# Macaca mulatta ERO1A ERO1-like protein alpha

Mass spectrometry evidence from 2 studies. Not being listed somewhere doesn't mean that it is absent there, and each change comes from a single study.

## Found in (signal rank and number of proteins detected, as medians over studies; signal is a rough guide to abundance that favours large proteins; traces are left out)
- stomach	no. 1400 of 6600 (1 study)
- pancreas	no. 1500 of 5300 (1 study)
- spleen	no. 1800 of 6400 (1 study)
- frontal pole	no. 1900 of 6000 (1 study)
- duodenum	no. 2000 of 5900 (1 study)
- supramarginal gyrus	no. 2300 of 6200 (1 study)
- adrenal gland	no. 2500 of 7100 (1 study)
- pituitary gland	no. 2500 of 7200 (1 study)
- thymus	no. 2500 of 6800 (1 study)
- superior temporal gyrus	no. 2400 of 6000 (1 study)
- femoral vein	no. 2000 of 3300 (1 study)
- cecum	no. 2900 of 6500 (1 study)
- fallopian tube	no. 2900 of 6400 (1 study)
- aortic arch	no. 2600 of 4800 (1 study)
- lung	no. 3000 of 6200 (1 study)
- uterus	no. 2900 of 4800 (1 study)
- carotid artery	no. 2800 of 4500 (1 study)
- ileocecum	no. 3100 of 5300 (1 study)
- hippocampus	no. 3300 of 5800 (1 study)
- thyroid gland	no. 3200 of 5000 (1 study)
- hypothalamus	no. 3600 of 6100 (1 study)
- kidney	no. 3800 of 5900 (1 study)

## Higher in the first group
- albumin-depleted amniotic fluid from pregnant rhesus macaques | gestation day 110 vs day 85 | 1.6-fold (n=7)
- albumin-depleted amniotic fluid from pregnant rhesus macaques | gestation day 135 vs day 85 | 1.7-fold (n=7)